Oryza sativa P0401G10.25-1 Os01g0960400 protein

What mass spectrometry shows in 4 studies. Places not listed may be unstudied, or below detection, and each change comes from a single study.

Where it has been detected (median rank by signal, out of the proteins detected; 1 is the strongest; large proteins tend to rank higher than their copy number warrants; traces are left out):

leaf: rank 2200 of 7700 (2 studies, 2000 to 2500)
seedling: rank 2700 of 4200 (1 study)

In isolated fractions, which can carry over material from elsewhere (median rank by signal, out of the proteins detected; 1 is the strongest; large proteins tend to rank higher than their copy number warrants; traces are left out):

leaf, plasma membrane: rank 310 of 2000 (1 study)